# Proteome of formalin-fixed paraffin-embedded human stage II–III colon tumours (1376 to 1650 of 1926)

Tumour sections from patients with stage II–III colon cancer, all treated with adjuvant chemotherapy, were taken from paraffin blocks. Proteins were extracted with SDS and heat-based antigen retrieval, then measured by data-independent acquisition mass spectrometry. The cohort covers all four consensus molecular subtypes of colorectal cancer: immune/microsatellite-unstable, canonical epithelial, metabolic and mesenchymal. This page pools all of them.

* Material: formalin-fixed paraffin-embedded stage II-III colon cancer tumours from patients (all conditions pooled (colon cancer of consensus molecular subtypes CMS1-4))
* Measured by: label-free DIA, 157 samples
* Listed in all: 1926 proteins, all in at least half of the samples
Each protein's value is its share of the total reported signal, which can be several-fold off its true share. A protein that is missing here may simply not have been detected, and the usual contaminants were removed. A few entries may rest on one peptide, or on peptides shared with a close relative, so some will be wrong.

1376. MYG1 [spQ9HB07MYG1_HUMAN]  69 ppm, detected in 105 of 157
1377. EPPK1 [spP58107EPIPL_HUMAN]  68 ppm, detected in 138 of 157
1378. AGRN [spO00468AGRIN_HUMAN]  68 ppm, detected in 155 of 157
1379. VAMP3 [spQ15836VAMP3_HUMAN]  68 ppm, detected in 137 of 157
1380. PSMD10 [spO75832PSD10_HUMAN]  68 ppm, detected in 119 of 157
1381. MYEF2 [spQ9P2K5MYEF2_HUMAN]  67 ppm, detected in 93 of 157
1382. FH [spP07954FUMH_HUMAN]  67 ppm, detected in 129 of 157
1383. COPG1 [spQ9Y678COPG1_HUMAN]  67 ppm, detected in 106 of 157
1384. HACD3 [spQ9P035HACD3_HUMAN]  67 ppm, detected in 104 of 157
1385. ETFA [spP13804ETFA_HUMAN]  67 ppm, detected in 146 of 157
1386. SAA4 [spP35542SAA4_HUMAN]  66 ppm, detected in 97 of 157
1387. NOP10 [spQ9NPE3NOP10_HUMAN]  66 ppm, detected in 120 of 157
1388. NUTF2 [spP61970NTF2_HUMAN]  66 ppm, detected in 102 of 157
1389. AAMDC [spQ9H7C9AAMDC_HUMAN]  66 ppm, detected in 119 of 157
1390. TMEM256 [spQ8N2U0TM256_HUMAN]  66 ppm, detected in 121 of 157
1391. SLC9A3R2 [spQ15599NHRF2_HUMAN]  66 ppm, detected in 147 of 157
1392. APOBR [spQ0VD83APOBR_HUMAN]  66 ppm, detected in 140 of 157
1393. C5orf51 [spA6NDU8CE051_HUMAN]  66 ppm, detected in 113 of 157
1394. MXRA5 [spQ9NR99MXRA5_HUMAN]  66 ppm, detected in 115 of 157
1395. MCM7 [spP33993MCM7_HUMAN]  65 ppm, detected in 123 of 157
1396. DMTN [spQ08495DEMA_HUMAN]  65 ppm, detected in 103 of 157
1397. KIF13B [spQ9NQT8KI13B_HUMAN]  65 ppm, detected in 123 of 157
1398. IGFBP3 [spP17936IBP3_HUMAN]  65 ppm, detected in 129 of 157
1399. GDF11 [spO95390GDF11_HUMAN]  65 ppm, detected in 136 of 157
1400. CCT5 [spP48643TCPE_HUMAN]  65 ppm, detected in 142 of 157
1401. EPS8 [spQ12929EPS8_HUMAN]  65 ppm, detected in 113 of 157
1402. EXOSC6 [spQ5RKV6EXOS6_HUMAN]  65 ppm, detected in 113 of 157
1403. DNPH1 [spO43598DNPH1_HUMAN]  64 ppm, detected in 125 of 157
1404. GSDMD [spP57764GSDMD_HUMAN]  64 ppm, detected in 102 of 157
1405. FLII [spQ13045FLII_HUMAN]  64 ppm, detected in 153 of 157
1406. ATP5PD [spO75947ATP5H_HUMAN]  64 ppm, detected in 116 of 157
1407. PPP1CA [spP62136PP1A_HUMAN]  64 ppm, detected in 132 of 157
1408. ATG3 [spQ9NT62ATG3_HUMAN]  64 ppm, detected in 99 of 157
1409. WFS1 [spO76024WFS1_HUMAN]  63 ppm, detected in 134 of 157
1410. CAPN2 [spP17655CAN2_HUMAN]  63 ppm, detected in 128 of 157
1411. PTBP3 [spO95758PTBP3_HUMAN]  63 ppm, detected in 138 of 157
1412. HAGH [spQ16775GLO2_HUMAN]  63 ppm, detected in 130 of 157
1413. ERO1A [spQ96HE7ERO1A_HUMAN]  63 ppm, detected in 108 of 157
1414. RALA [spP11233RALA_HUMAN]  63 ppm, detected in 143 of 157
1415. UGP2 [spQ16851UGPA_HUMAN]  63 ppm, detected in 113 of 157
1416. ECHS1 [spP30084ECHM_HUMAN]  63 ppm, detected in 136 of 157
1417. HDHD3 [spQ9BSH5HDHD3_HUMAN]  63 ppm, detected in 149 of 157
1418. AAK1 [spQ2M2I8AAK1_HUMAN]  62 ppm, detected in 92 of 157
1419. PGRMC2 [spO15173PGRC2_HUMAN]  62 ppm, detected in 122 of 157
1420. C5 [spP01031CO5_HUMAN]  62 ppm, detected in 142 of 157
1421. PCYT2 [spQ99447PCY2_HUMAN]  62 ppm, detected in 122 of 157
1422. ZNF326 [spQ5BKZ1ZN326_HUMAN]  62 ppm, detected in 112 of 157
1423. 547042.BACCOPRO_02831  62 ppm, detected in 103 of 157
1424. DUSP3 [spP51452DUS3_HUMAN]  62 ppm, detected in 146 of 157
1425. RAC1 [spP63000RAC1_HUMAN]  62 ppm, detected in 108 of 157
1426. GFPT1 [spQ06210GFPT1_HUMAN]  62 ppm, detected in 117 of 157
1427. KPNA1 [spP52294IMA5_HUMAN]  62 ppm, detected in 117 of 157
1428. PDHB [spP11177ODPB_HUMAN]  62 ppm, detected in 124 of 157
1429. LMAN2 [spQ12907LMAN2_HUMAN]  61 ppm, detected in 124 of 157
1430. RPRD1B [spQ9NQG5RPR1B_HUMAN]  61 ppm, detected in 129 of 157
1431. KDM1A [spO60341KDM1A_HUMAN]  61 ppm, detected in 134 of 157
1432. CPSF6 [spQ16630CPSF6_HUMAN]  61 ppm, detected in 142 of 157
1433. PEA15 [spQ15121PEA15_HUMAN]  61 ppm, detected in 117 of 157
1434. PSMB1 [spP20618PSB1_HUMAN]  61 ppm, detected in 109 of 157
1435. PAFAH1B2 [spP68402PA1B2_HUMAN]  61 ppm, detected in 135 of 157
1436. DHX15 [spO43143DHX15_HUMAN]  61 ppm, detected in 126 of 157
1437. SMC1A [spQ14683SMC1A_HUMAN]  61 ppm, detected in 98 of 157
1438. NSDHL [spQ15738NSDHL_HUMAN]  61 ppm, detected in 117 of 157
1439. ECM1 [spQ16610ECM1_HUMAN]  61 ppm, detected in 82 of 157
1440. PGM5 [spQ15124PGM5_HUMAN]  60 ppm, detected in 96 of 157
1441. UBE2M [spP61081UBC12_HUMAN]  60 ppm, detected in 118 of 157
1442. ATP6V1H [spQ9UI12VATH_HUMAN]  60 ppm, detected in 111 of 157
1443. MMP14 [spP50281MMP14_HUMAN]  60 ppm, detected in 87 of 157
1444. NUP210 [spQ8TEM1PO210_HUMAN]  60 ppm, detected in 129 of 157
1445. RCC1 [spP18754RCC1_HUMAN]  59 ppm, detected in 116 of 157
1446. APOL1 [spO14791APOL1_HUMAN]  59 ppm, detected in 94 of 157
1447. CA1 [spP00915CAH1_HUMAN]  59 ppm, detected in 133 of 157
1448. TJP1 [spQ07157ZO1_HUMAN]  59 ppm, detected in 137 of 157
1449. TES [spQ9UGI8TES_HUMAN]  59 ppm, detected in 141 of 157
1450. ACBD3 [spQ9H3P7GCP60_HUMAN]  59 ppm, detected in 97 of 157
1451. GNAQ [spP50148GNAQ_HUMAN]  59 ppm, detected in 89 of 157
1452. PSMA3 [spP25788PSA3_HUMAN]  59 ppm, detected in 136 of 157
1453. SEC23B [spQ15437SC23B_HUMAN]  59 ppm, detected in 109 of 157
1454. PSMF1 [spQ92530PSMF1_HUMAN]  58 ppm, detected in 109 of 157
1455. QARS1 [spP47897SYQ_HUMAN]  58 ppm, detected in 124 of 157
1456. ACTL6A [spO96019ACL6A_HUMAN]  58 ppm, detected in 110 of 157
1457. FAHD2A [spQ96GK7FAH2A_HUMAN]  58 ppm, detected in 146 of 157
1458. HADHA [spP40939ECHA_HUMAN]  58 ppm, detected in 130 of 157
1459. CLNS1A [spP54105ICLN_HUMAN]  58 ppm, detected in 97 of 157
1460. SFN [spP319471433S_HUMAN]  58 ppm, detected in 144 of 157
1461. ADD3 [spQ9UEY8ADDG_HUMAN]  58 ppm, detected in 123 of 157
1462. TUBB3 [spQ13509TBB3_HUMAN]  58 ppm, detected in 144 of 157
1463. NES [spP48681NEST_HUMAN]  58 ppm, detected in 146 of 157
1464. GOLM1 [spQ8NBJ4GOLM1_HUMAN]  58 ppm, detected in 131 of 157
1465. CFH [spP08603CFAH_HUMAN]  57 ppm, detected in 120 of 157
1466. RAB23 [spQ9ULC3RAB23_HUMAN]  57 ppm, detected in 115 of 157
1467. NUP93 [spQ8N1F7NUP93_HUMAN]  57 ppm, detected in 127 of 157
1468. PTPN23 [spQ9H3S7PTN23_HUMAN]  57 ppm, detected in 99 of 157
1469. TMEM43 [spQ9BTV4TMM43_HUMAN]  57 ppm, detected in 112 of 157
1470. RBM15 [spQ96T37RBM15_HUMAN]  57 ppm, detected in 118 of 157
1471. EPB41L1 [spQ9H4G0E41L1_HUMAN]  57 ppm, detected in 136 of 157
1472. GALM [spQ96C23GALM_HUMAN]  57 ppm, detected in 120 of 157
1473. DLD [spP09622DLDH_HUMAN]  57 ppm, detected in 153 of 157
1474. OGFR [spQ9NZT2OGFR_HUMAN]  57 ppm, detected in 114 of 157
1475. CHMP2A [spO43633CHM2A_HUMAN]  57 ppm, detected in 119 of 157
1476. HDAC1 [spQ13547HDAC1_HUMAN]  57 ppm, detected in 108 of 157
1477. UFD1 [spQ92890UFD1_HUMAN]  56 ppm, detected in 137 of 157
1478. DTYMK [spP23919KTHY_HUMAN]  56 ppm, detected in 87 of 157
1479. EIF4G2 [spP78344IF4G2_HUMAN]  56 ppm, detected in 109 of 157
1480. INPP5D [spQ92835SHIP1_HUMAN]  56 ppm, detected in 104 of 157
1481. REG4 [spQ9BYZ8REG4_HUMAN]  56 ppm, detected in 83 of 157
1482. SLAIN2 [spQ9P270SLAI2_HUMAN]  55 ppm, detected in 123 of 157
1483. SORBS2 [spO94875SRBS2_HUMAN]  55 ppm, detected in 127 of 157
1484. HTATSF1 [spO43719HTSF1_HUMAN]  55 ppm, detected in 95 of 157
1485. NSF [spP46459NSF_HUMAN]  55 ppm, detected in 116 of 157
1486. PKN1 [spQ16512PKN1_HUMAN]  55 ppm, detected in 149 of 157
1487. CLINT1 [spQ14677EPN4_HUMAN]  55 ppm, detected in 117 of 157
1488. GPA33 [spQ99795GPA33_HUMAN]  54 ppm, detected in 116 of 157
1489. PITRM1 [spQ5JRX3PREP_HUMAN]  54 ppm, detected in 128 of 157
1490. SNU13 [spP55769NH2L1_HUMAN]  54 ppm, detected in 117 of 157
1491. SAMD1 [spQ6SPF0SAMD1_HUMAN]  54 ppm, detected in 86 of 157
1492. SCCPDH [spQ8NBX0SCPDL_HUMAN]  54 ppm, detected in 104 of 157
1493. ATP6V1E1 [spP36543VATE1_HUMAN]  54 ppm, detected in 118 of 157
1494. ANXA7 [spP20073ANXA7_HUMAN]  54 ppm, detected in 125 of 157
1495. LMCD1 [spQ9NZU5LMCD1_HUMAN]  54 ppm, detected in 104 of 157
1496. TINAGL1 [spQ9GZM7TINAL_HUMAN]  54 ppm, detected in 113 of 157
1497. MAOA [spP21397AOFA_HUMAN]  54 ppm, detected in 120 of 157
1498. IFI35 [spP80217IN35_HUMAN]  53 ppm, detected in 123 of 157
1499. PPP1R18 [spQ6NYC8PPR18_HUMAN]  53 ppm, detected in 141 of 157
1500. BYSL [spQ13895BYST_HUMAN]  53 ppm, detected in 122 of 157
1501. PARVA [spQ9NVD7PARVA_HUMAN]  53 ppm, detected in 105 of 157
1502. SRP9 [spP49458SRP09_HUMAN]  53 ppm, detected in 120 of 157
1503. SCFD1 [spQ8WVM8SCFD1_HUMAN]  53 ppm, detected in 112 of 157
1504. ACAA2 [spP42765THIM_HUMAN]  53 ppm, detected in 146 of 157
1505. IGKV1-5 [spP01602KV105_HUMAN]  53 ppm, detected in 94 of 157
1506. ALOX5AP [spP20292AL5AP_HUMAN]  53 ppm, detected in 85 of 157
1507. NME1 [spP15531NDKA_HUMAN]  52 ppm, detected in 112 of 157
1508. LRRC20 [spQ8TCA0LRC20_HUMAN]  52 ppm, detected in 124 of 157
1509. MYO18A [spQ92614MY18A_HUMAN]  52 ppm, detected in 110 of 157
1510. CYRIB [spQ9NUQ9CYRIB_HUMAN]  52 ppm, detected in 112 of 157
1511. PRPF4 [spO43172PRP4_HUMAN]  52 ppm, detected in 112 of 157
1512. MMP2 [spP08253MMP2_HUMAN]  52 ppm, detected in 102 of 157
1513. RAB2A [spP61019RAB2A_HUMAN]  52 ppm, detected in 111 of 157
1514. AASDHPPT [spQ9NRN7ADPPT_HUMAN]  51 ppm, detected in 109 of 157
1515. SHFL [spQ9NUL5SHFL_HUMAN]  51 ppm, detected in 127 of 157
1516. PNPO [spQ9NVS9PNPO_HUMAN]  51 ppm, detected in 97 of 157
1517. AP3D1 [spO14617AP3D1_HUMAN]  51 ppm, detected in 126 of 157
1518. PTPRC [spP08575PTPRC_HUMAN]  51 ppm, detected in 108 of 157
1519. CUL4A [spQ13619CUL4A_HUMAN]  51 ppm, detected in 118 of 157
1520. PTPRJ [spQ12913PTPRJ_HUMAN]  51 ppm, detected in 84 of 157
1521. MRPL41 [spQ8IXM3RM41_HUMAN]  51 ppm, detected in 133 of 157
1522. TIMP1 [spP01033TIMP1_HUMAN]  51 ppm, detected in 102 of 157
1523. METTL26 [spQ96S19MTL26_HUMAN]  51 ppm, detected in 134 of 157
1524. PPM1A [spP35813PPM1A_HUMAN]  50 ppm, detected in 85 of 157
1525. CYB5A [spP00167CYB5_HUMAN]  50 ppm, detected in 125 of 157
1526. CIAO2A [spQ9H5X1CIA2A_HUMAN]  50 ppm, detected in 143 of 157
1527. EIF3G [spO75821EIF3G_HUMAN]  50 ppm, detected in 105 of 157
1528. PSMD3 [spO43242PSMD3_HUMAN]  50 ppm, detected in 123 of 157
1529. ATP2A2 [spP16615AT2A2_HUMAN]  49 ppm, detected in 108 of 157
1530. SGCD [spQ92629SGCD_HUMAN]  49 ppm, detected in 105 of 157
1531. GNAS [spP63092GNAS2_HUMAN]  49 ppm, detected in 127 of 157
1532. CPQ [spQ9Y646CBPQ_HUMAN]  49 ppm, detected in 125 of 157
1533. APOA2 [spP02652APOA2_HUMAN]  49 ppm, detected in 115 of 157
1534. CDC37 [spQ16543CDC37_HUMAN]  49 ppm, detected in 122 of 157
1535. ITGAV [spP06756ITAV_HUMAN]  49 ppm, detected in 124 of 157
1536. MPG [spP293723MG_HUMAN]  49 ppm, detected in 112 of 157
1537. AARS1 [spP49588SYAC_HUMAN]  48 ppm, detected in 110 of 157
1538. PDCD6 [spO75340PDCD6_HUMAN]  48 ppm, detected in 113 of 157
1539. MBNL2 [spQ5VZF2MBNL2_HUMAN]  48 ppm, detected in 82 of 157
1540. LTBP4 [spQ8N2S1LTBP4_HUMAN]  48 ppm, detected in 95 of 157
1541. ACP5 [spP13686PPA5_HUMAN]  48 ppm, detected in 106 of 157
1542. IGBP1 [spP78318IGBP1_HUMAN]  48 ppm, detected in 115 of 157
1543. DLAT [spP10515ODP2_HUMAN]  48 ppm, detected in 107 of 157
1544. CAMSAP3 [spQ9P1Y5CAMP3_HUMAN]  48 ppm, detected in 115 of 157
1545. DEK [spP35659DEK_HUMAN]  48 ppm, detected in 99 of 157
1546. BID [spP55957BID_HUMAN]  47 ppm, detected in 112 of 157
1547. SNRPGP15 [spA8MWD9RUXGL_HUMAN]  47 ppm, detected in 140 of 157
1548. GART [spP22102PUR2_HUMAN]  47 ppm, detected in 109 of 157
1549. MAGED2 [spQ9UNF1MAGD2_HUMAN]  47 ppm, detected in 127 of 157
1550. SEC23IP [spQ9Y6Y8S23IP_HUMAN]  47 ppm, detected in 91 of 157
1551. BORCS6 [spQ96GS4BORC6_HUMAN]  47 ppm, detected in 129 of 157
1552. HPRT1 [spP00492HPRT_HUMAN]  47 ppm, detected in 100 of 157
1553. POLR1C [spO15160RPAC1_HUMAN]  47 ppm, detected in 86 of 157
1554. UQCRC2 [spP22695QCR2_HUMAN]  47 ppm, detected in 147 of 157
1555. RPS27L [spQ71UM5RS27L_HUMAN]  47 ppm, detected in 131 of 157
1556. EDC4 [spQ6P2E9EDC4_HUMAN]  46 ppm, detected in 123 of 157
1557. EPB41L3 [spQ9Y2J2E41L3_HUMAN]  46 ppm, detected in 133 of 157
1558. CLC [spQ05315LEG10_HUMAN]  46 ppm, detected in 110 of 157
1559. IPO7 [spO95373IPO7_HUMAN]  46 ppm, detected in 97 of 157
1560. PROCR [spQ9UNN8EPCR_HUMAN]  46 ppm, detected in 130 of 157
1561. TSG101 [spQ99816TS101_HUMAN]  46 ppm, detected in 127 of 157
1562. COMMD10 [spQ9Y6G5COMDA_HUMAN]  46 ppm, detected in 146 of 157
1563. XPO1 [spO14980XPO1_HUMAN]  46 ppm, detected in 102 of 157
1564. SSR1 [spP43307SSRA_HUMAN]  46 ppm, detected in 107 of 157
1565. FAM98A [spQ8NCA5FA98A_HUMAN]  46 ppm, detected in 128 of 157
1566. DR1 [spQ01658NC2B_HUMAN]  46 ppm, detected in 84 of 157
1567. BUB3 [spO43684BUB3_HUMAN]  46 ppm, detected in 90 of 157
1568. GPALPP1 [spQ8IXQ4GPAM1_HUMAN]  45 ppm, detected in 80 of 157
1569. SUN2 [spQ9UH99SUN2_HUMAN]  45 ppm, detected in 102 of 157
1570. ATP2B4 [spP23634AT2B4_HUMAN]  45 ppm, detected in 106 of 157
1571. RO60 [spP10155RO60_HUMAN]  45 ppm, detected in 108 of 157
1572. CDH13 [spP55290CAD13_HUMAN]  45 ppm, detected in 123 of 157
1573. CDC42EP5 [spQ6NZY7BORG3_HUMAN]  45 ppm, detected in 88 of 157
1574. APEX1 [spP27695APEX1_HUMAN]  44 ppm, detected in 141 of 157
1575. FBLN2 [spP98095FBLN2_HUMAN]  44 ppm, detected in 139 of 157
1576. DNAJA2 [spO60884DNJA2_HUMAN]  44 ppm, detected in 90 of 157
1577. DAG1 [spQ14118DAG1_HUMAN]  44 ppm, detected in 118 of 157
1578. STX4 [spQ12846STX4_HUMAN]  44 ppm, detected in 126 of 157
1579. PLEKHO2 [spQ8TD55PKHO2_HUMAN]  44 ppm, detected in 108 of 157
1580. FBLN5 [spQ9UBX5FBLN5_HUMAN]  44 ppm, detected in 83 of 157
1581. FILIP1L [spQ4L180FIL1L_HUMAN]  44 ppm, detected in 105 of 157
1582. RAB5A [spP20339RAB5A_HUMAN]  43 ppm, detected in 102 of 157
1583. CRIP2 [spP52943CRIP2_HUMAN]  43 ppm, detected in 99 of 157
1584. ARHGAP17 [spQ68EM7RHG17_HUMAN]  43 ppm, detected in 109 of 157
1585. GDI1 [spP31150GDIA_HUMAN]  43 ppm, detected in 104 of 157
1586. PCK2 [spQ16822PCKGM_HUMAN]  43 ppm, detected in 118 of 157
1587. ACSL1 [spP33121ACSL1_HUMAN]  43 ppm, detected in 117 of 157
1588. TGFB1I1 [spO43294TGFI1_HUMAN]  43 ppm, detected in 126 of 157
1589. SLK [spQ9H2G2SLK_HUMAN]  42 ppm, detected in 121 of 157
1590. ENDOD1 [spO94919ENDD1_HUMAN]  42 ppm, detected in 116 of 157
1591. UQCRB [spP14927QCR7_HUMAN]  42 ppm, detected in 109 of 157
1592. PPID [spQ08752PPID_HUMAN]  42 ppm, detected in 115 of 157
1593. DFFA [spO00273DFFA_HUMAN]  42 ppm, detected in 109 of 157
1594. OLFML1 [spQ6UWY5OLFL1_HUMAN]  42 ppm, detected in 105 of 157
1595. MH0187_GL0017364  42 ppm, detected in 95 of 157
1596. ARMC1 [spQ9NVT9ARMC1_HUMAN]  42 ppm, detected in 116 of 157
1597. GIPC1 [spO14908GIPC1_HUMAN]  42 ppm, detected in 107 of 157
1598. CYBB [spP04839CY24B_HUMAN]  41 ppm, detected in 129 of 157
1599. SHC1 [spP29353SHC1_HUMAN]  41 ppm, detected in 127 of 157
1600. S100P [spP25815S100P_HUMAN]  41 ppm, detected in 103 of 157
1601. SQSTM1 [spQ13501SQSTM_HUMAN]  41 ppm, detected in 130 of 157
1602. PHLDB1 [spQ86UU1PHLB1_HUMAN]  41 ppm, detected in 99 of 157
1603. ESYT2 [spA0FGR8ESYT2_HUMAN]  40 ppm, detected in 93 of 157
1604. CCS [spO14618CCS_HUMAN]  40 ppm, detected in 96 of 157
1605. FAM136A [spQ96C01F136A_HUMAN]  40 ppm, detected in 82 of 157
1606. VWA5A [spO00534VMA5A_HUMAN]  40 ppm, detected in 95 of 157
1607. TIMM10 [spP62072TIM10_HUMAN]  40 ppm, detected in 92 of 157
1608. PECAM1 [spP16284PECA1_HUMAN]  40 ppm, detected in 97 of 157
1609. PIN1 [spQ13526PIN1_HUMAN]  40 ppm, detected in 136 of 157
1610. USP8 [spP40818UBP8_HUMAN]  40 ppm, detected in 104 of 157
1611. SAFB2 [spQ14151SAFB2_HUMAN]  40 ppm, detected in 123 of 157
1612. GBE1 [spQ04446GLGB_HUMAN]  40 ppm, detected in 108 of 157
1613. ZC3H15 [spQ8WU90ZC3HF_HUMAN]  39 ppm, detected in 80 of 157
1614. SIRPA [spP78324SHPS1_HUMAN]  39 ppm, detected in 87 of 157
1615. NUCKS1 [spQ9H1E3NUCKS_HUMAN]  39 ppm, detected in 97 of 157
1616. BZW2 [spQ9Y6E2BZW2_HUMAN]  39 ppm, detected in 117 of 157
1617. LRRFIP1 [spQ32MZ4LRRF1_HUMAN]  39 ppm, detected in 127 of 157
1618. EPB41 [spP11171EPB41_HUMAN]  39 ppm, detected in 120 of 157
1619. GSR [spP00390GSHR_HUMAN]  39 ppm, detected in 118 of 157
1620. DIP2B [spQ9P265DIP2B_HUMAN]  39 ppm, detected in 82 of 157
1621. HLA-DRA [P01903]  39 ppm, detected in 112 of 157
1622. TP53I3 [spQ53FA7QORX_HUMAN]  39 ppm, detected in 120 of 157
1623. QDPR [spP09417DHPR_HUMAN]  39 ppm, detected in 112 of 157
1624. COPE [spO14579COPE_HUMAN]  39 ppm, detected in 103 of 157
1625. EXOSC4 [spQ9NPD3EXOS4_HUMAN]  39 ppm, detected in 120 of 157
1626. ACSS1 [spQ9NUB1ACS2L_HUMAN]  39 ppm, detected in 82 of 157
1627. AKT1S1 [spQ96B36AKTS1_HUMAN]  38 ppm, detected in 134 of 157
1628. BAG6 [spP46379BAG6_HUMAN]  38 ppm, detected in 105 of 157
1629. LAMTOR1 [spQ6IAA8LTOR1_HUMAN]  38 ppm, detected in 116 of 157
1630. CEACAM8 [spP31997CEAM8_HUMAN]  38 ppm, detected in 108 of 157
1631. LRPPRC [spP42704LPPRC_HUMAN]  38 ppm, detected in 121 of 157
1632. SULT1A3 [spP0DMM9ST1A3_HUMAN]  38 ppm, detected in 110 of 157
1633. GCN1 [spQ92616GCN1_HUMAN]  38 ppm, detected in 120 of 157
1634. MAP2K4 [spP45985MP2K4_HUMAN]  38 ppm, detected in 108 of 157
1635. ACO1 [spP21399ACOC_HUMAN]  38 ppm, detected in 126 of 157
1636. EVL [spQ9UI08EVL_HUMAN]  38 ppm, detected in 97 of 157
1637. SLC25A13 [spQ9UJS0CMC2_HUMAN]  38 ppm, detected in 98 of 157
1638. LRBA [spP50851LRBA_HUMAN]  38 ppm, detected in 98 of 157
1639. HNRNPD [spQ14103HNRPD_HUMAN]  38 ppm, detected in 151 of 157
1640. CSTF3 [spQ12996CSTF3_HUMAN]  38 ppm, detected in 95 of 157
1641. SRSF5 [spQ13243SRSF5_HUMAN]  38 ppm, detected in 130 of 157
1642. LRPAP1 [spP30533AMRP_HUMAN]  38 ppm, detected in 126 of 157
1643. RBM4 [spQ9BWF3RBM4_HUMAN]  37 ppm, detected in 122 of 157
1644. ABHD14B [spQ96IU4ABHEB_HUMAN]  37 ppm, detected in 142 of 157
1645. IGHV3-15 [spA0A0B4J1V0HV315_HUMAN]  37 ppm, detected in 95 of 157
1646. NUP35 [spQ8NFH5NUP35_HUMAN]  37 ppm, detected in 113 of 157
1647. IDH3A [spP50213IDH3A_HUMAN]  37 ppm, detected in 84 of 157
1648. PSMD14 [spO00487PSDE_HUMAN]  37 ppm, detected in 90 of 157
1649. Q3SX09 TREMBL:Q3SX09 (Bos taurus) similar to HBG protein (zzY-FGCZCont00354)  37 ppm, detected in 79 of 157
1650. DNAJC3 [spQ13217DNJC3_HUMAN]  37 ppm, detected in 90 of 157